== cyp20a1 – Cytochrome P450 20A1 in Danio rerio ==

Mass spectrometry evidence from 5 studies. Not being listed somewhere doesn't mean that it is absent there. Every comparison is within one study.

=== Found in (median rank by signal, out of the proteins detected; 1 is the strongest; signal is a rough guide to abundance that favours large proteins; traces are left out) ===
• embryo	rank 810 of 3800 (1 study)
• sperm	rank 1000 of 4700 (1 study)
• liver	rank 1300 of 5200 (1 study)
• PAC2 cells	rank 1500 of 6400 (1 study)
• larval trunk	rank 3000 of 5700 (1 study)